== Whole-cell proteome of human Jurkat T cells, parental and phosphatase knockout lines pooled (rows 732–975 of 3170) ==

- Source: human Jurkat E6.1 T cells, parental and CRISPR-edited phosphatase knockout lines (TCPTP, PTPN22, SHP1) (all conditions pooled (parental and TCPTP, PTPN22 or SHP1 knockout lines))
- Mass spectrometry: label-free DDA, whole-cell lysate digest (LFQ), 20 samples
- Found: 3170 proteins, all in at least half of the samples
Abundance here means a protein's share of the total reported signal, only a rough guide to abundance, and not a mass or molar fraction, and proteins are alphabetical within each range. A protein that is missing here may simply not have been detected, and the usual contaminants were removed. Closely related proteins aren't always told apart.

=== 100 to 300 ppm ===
- ACIN1 [Q9UKV3]
- ACO2 [Q99798]
- ACTL6A [O96019]
- AIMP1 [Q12904]
- AIMP2 [Q13155]
- AKR7A2 [O43488]
- ALDH18A1 [P54886]
- ALDH9A1 [P49189]
- ARCN1 [P48444]
- ARF4 [P18085]
- ARHGAP1 [Q07960]
- ARHGEF2 [Q92974]
- ARL1 [P40616]
- ARL8B [Q9NVJ2]
- ASRGL1 [Q7L266]
- ATP1B3 [P54709]
- ATP2A2 [P16615]
- ATP5MG [O75964]
- ATP6V1A [P38606]
- ATP6V1B2/ATP6V1B1 [P21281]
- BCAP31 [P51572]
- BCLAF1 [Q9NYF8]
- BLVRA [P53004]
- BTF3L4 [Q96K17]
- CALU [O43852]
- CAPZA2 [P47755]
- CBFB [Q13951]
- CD3D [P04234]
- CDV3 [Q9UKY7]
- CELF2 [O95319]
- CHCHD2/CHCHD2P9 [Q9Y6H1]
- CLPP [Q16740]
- CLTA [P09496]
- CMPK1 [P30085]
- CNPY2 [F8VXJ7]
- COPA [P53621]
- COPB2 [P35606]
- COPZ1 [P61923]
- COX6B1 [P14854]
- CPSF6 [Q16630]
- CSDE1 [O75534]
- CTNNBL1 [Q8WYA6]
- CTSC [P53634]
- CYB5R3 [P00387]
- DAD1 [P61803]
- DBNL [Q9UJU6]
- DCUN1D5 [Q9BTE7]
- DDT/DDTL [P30046]
- DDX18 [Q9NVP1]
- DDX46 [A0A0C4DG89]
- DHX16 [O60231]
- DNAJA2 [O60884]
- DNAJB11 [Q9UBS4]
- DNAJC8 [O75937]
- DNPH1 [O43598]
- DPP3 [Q9NY33]
- DPY30 [Q9C005]
- DSTN [P60981]
- DYNLRB1 [Q9NP97]
- EBNA1BP2 [Q99848]
- ECHS1 [P30084]
- EDC4 [Q6P2E9]
- EEF1E1 [O43324]
- EHD1 [Q9H4M9]
- EIF1AX/EIF1AY [P47813]
- EIF3H [O15372]
- EIF3K [Q9UBQ5]
- EIF4B [P23588]
- EIF4E [P06730]
- EIF4G2 [P78344]
- EIF5B [O60841]
- ELOC [Q15369]
- ETF1 [P62495]
- ETFA [P13804]
- EVL [Q9UI08]
- FAM136A [Q96C01]
- FASN [P49327]
- FIS1 [Q9Y3D6]
- FKBP2 [P26885]
- FKBP5 [Q13451]
- FLNB [O75369]
- FXR1 [P51114]
- G3BP2 [Q9UN86]
- GET3 [O43681]
- GFPT1 [Q06210]
- GGH [Q92820]
- GLS [O94925]
- GLUD1/GLUD2 [P00367]
- GMFB [P60983]
- GPS1 [Q13098]
- GRHPR [Q9UBQ7]
- GRK2 [P25098]
- GRPEL1 [Q9HAV7]
- GSPT1/GSPT2 [P15170]
- HADHB [P55084]
- HAGH [Q16775]
- HCFC1 [P51610]
- HDAC2 [Q92769]
- HINT2 [Q9BX68]
- HMGA1 [P17096]
- HMGB3 [O15347]
- HNRNPUL1 [Q9BUJ2]
- HPRT1 [P00492]
- ICAM3 [P32942]
- IFI16 [Q16666]
- IMMT [Q16891]
- IPO7 [O95373]
- KDM1A [O60341]
- KIF5B [P33176]
- KPNA1 [P52294]
- LAP3 [P28838]
- LARP1 [Q6PKG0]
- LBR [Q14739]
- LETM1 [O95202]
- LGALS9 [O00182]
- LRPPRC [P42704]
- LRRFIP1 [Q32MZ4]
- LSM2 [Q9Y333]
- LSM3 [P62310]
- LSM6 [P62312]
- LZIC [Q8WZA0]
- MANF [P55145]
- MAP1S [Q66K74]
- MAP2K1 [Q02750]
- MAP2K2 [P36507]
- MCTS1 [Q9ULC4]
- MOB1A [Q9H8S9]
- MTA2 [O94776]
- MYG1 [Q9HB07]
- MYH10 [P35580]
- NCAPD2 [Q15021]
- NCAPG [Q9BPX3]
- NNT [Q13423]
- NOP56 [O00567]
- NOP58 [Q9Y2X3]
- NSUN2 [Q08J23]
- NUP133 [Q8WUM0]
- NUP210 [Q8TEM1]
- NUP62 [P37198]
- NUP93 [Q8N1F7]
- NUTF2 [P61970]
- OXCT1 [P55809]
- PABPC4 [Q13310]
- PAFAH1B1 [P43034]
- PDCD6IP [Q8WUM4]
- PFAS [O15067]
- PHF6 [Q8IWS0]
- PITPNB [P48739]
- PLIN3 [O60664]
- PNN [Q9H307]
- PPA2 [Q9H2U2]
- PPID [Q08752]
- PPIH [O43447]
- PPIL1 [Q9Y3C6]
- PPP1CB [P62140]
- PPP1R7 [Q15435]
- PPP2R1B [P30154]
- PPT1 [P50897]
- PRKCA [P17252]
- PSMB9 [P28065]
- PSMC3 [P17980]
- PSMC5 [P62195]
- PSMC6 [P62333]
- PSMD12 [O00232]
- PSMD14 [O00487]
- PSMD3 [O43242]
- PSMD6 [Q15008]
- PSME3 [P61289]
- RAB14 [P61106]
- RARS1 [P54136]
- RBM25 [P49756]
- RBM4 [Q9BWF3]
- RECQL [P46063]
- RHOG [P84095]
- RNASEH2B [Q5TBB1]
- RNF213 [Q63HN8]
- RNPS1 [Q15287]
- RPRD1B [Q9NQG5]
- RPS29 [P62273]
- RPS4Y1 [P22090]
- RRM2 [P31350]
- RTRAF [Q9Y224]
- RUVBL2 [Q9Y230]
- SARS1 [P49591]
- SCAMP3 [O14828]
- SCP2 [P22307]
- SDHA [P31040]
- SEC61A1/SEC61A2 [P61619]
- SF3A2 [Q15428]
- SFXN1 [Q9H9B4]
- SGTA [O43765]
- SKIC8 [Q9GZS3]
- SMARCC1 [Q92922]
- SMARCE1 [Q969G3]
- SMC2 [O95347]
- SMC4 [Q9NTJ3]
- SMU1 [Q2TAY7]
- SNRNP40 [Q96DI7]
- SORD [Q00796]
- SPCS2 [Q15005]
- SPCS3 [P61009]
- SPN [P16150]
- SRP68 [Q9UHB9]
- SRRM2 [Q9UQ35]
- SRSF11 [Q05519]
- SSR1 [P43307]
- SSR4 [P51571]
- STT3B [Q8TCJ2]
- SUMO1 [P63165]
- TBL2 [Q9Y4P3]
- TCEA1 [P23193]
- TECR [Q9NZ01]
- THRAP3 [Q9Y2W1]
- THYN1 [Q9P016]
- TIAL1 [Q01085]
- TIPRL [O75663]
- TMEM33 [P57088]
- TMX1 [Q9H3N1]
- TOMM22 [Q9NS69]
- TOMM40 [O96008]
- TPD52 [P55327]
- TPD52L2 [O43399]
- TSN [Q15631]
- TTLL12 [Q14166]
- TUBA4A [P68366]
- TUBG1/TUBG2 [P23258]
- TXNDC5 [Q8NBS9]
- TXNL1 [O43396]
- UBA2 [Q9UBT2]
- UCHL3 [P15374]
- UFC1 [Q9Y3C8]
- UFM1 [P61960]
- UQCRC1 [P31930]
- UQCRC2 [P22695]
- VAPA [Q9P0L0]
- VPS35 [Q96QK1]
- VTA1 [Q9NP79]
- WARS1 [P23381]
- WDR77 [Q9BQA1]
- WDR82 [Q6UXN9]
- XPNPEP1 [Q9NQW7]
- XPO1 [O14980]
- ZAP70 [P43403]
- ZNF207 [O43670]